## IRC3 – Putative ATP-dependent helicase IRC3, Saccharomyces cerevisiae [Q06683]

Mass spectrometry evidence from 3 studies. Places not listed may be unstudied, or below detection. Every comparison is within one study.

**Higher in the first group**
8 mM DTT (2 h) vs untreated [whole-cell homogenate of Saccharomyces cerevisiae (strain SSY122) cells grown in SCD medium]: quantified only in DTT (n=3)

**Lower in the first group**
Zeocin vs untreated, in wild-type cells [chromatin fraction of alpha-factor G1-arrested Saccharomyces cerevisiae cells]: 1.3-fold (n=3)
37 °C vs 23 °C in wild type [mitochondria isolated from Saccharomyces cerevisiae YPH499 cells]: 1.6-fold (n=4)